# GPHN, Gephyrin, Macaca fascicularis

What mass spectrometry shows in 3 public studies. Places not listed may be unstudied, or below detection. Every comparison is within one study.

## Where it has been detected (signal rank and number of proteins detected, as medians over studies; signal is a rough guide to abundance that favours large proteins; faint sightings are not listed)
- liver: rank 890 of 4300 (1 study)
- cerebral cortex: rank 1300 of 5300 (1 study)
- spinal cord: rank 1400 of 5200 (1 study)

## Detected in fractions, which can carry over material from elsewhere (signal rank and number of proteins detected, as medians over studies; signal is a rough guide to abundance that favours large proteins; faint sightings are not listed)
- cerebral cortex, synaptosomes: rank 520 of 7900 (1 study)